== F3 – Tissue factor in Rattus norvegicus ==

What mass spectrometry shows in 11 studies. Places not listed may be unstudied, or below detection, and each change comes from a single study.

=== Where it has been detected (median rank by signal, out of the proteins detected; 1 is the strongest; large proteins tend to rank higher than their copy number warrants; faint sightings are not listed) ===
* brain | rank 2700 of 6100 (2 studies, 2400 to 3100)
* bone marrow mesenchymal stromal cells | rank 3100 of 7300 (1 study)
* hippocampus | rank 3700 of 8500 (2 studies, 3400 to 4000)
* frontal cortex | rank 3700 of 6700 (1 study)
* glomerulus | rank 3900 of 6200 (1 study)
* kidney | rank 4600 of 7600 (2 studies, 4200 to 4900)

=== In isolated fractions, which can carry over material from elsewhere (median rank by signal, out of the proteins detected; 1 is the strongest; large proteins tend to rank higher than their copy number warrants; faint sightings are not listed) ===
* cortical neurons, cell surface | rank 240 of 830 (1 study)

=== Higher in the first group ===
* 3 h after oleic acid vs before treatment [lung tissue of rats]: 2.8-fold (n=3)
* 6 h after oleic acid vs before treatment [lung tissue of rats]: 4-fold (n=3)
* 24 h after oleic acid vs before treatment [lung tissue of rats]: 3.6-fold (n=3)

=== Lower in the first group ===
* 3D spheroid culture vs 2D monolayer culture [primary cells from DMBA-induced mammary tumours of female Wistar rats, expanded in culture]: 1.8-fold (n=5)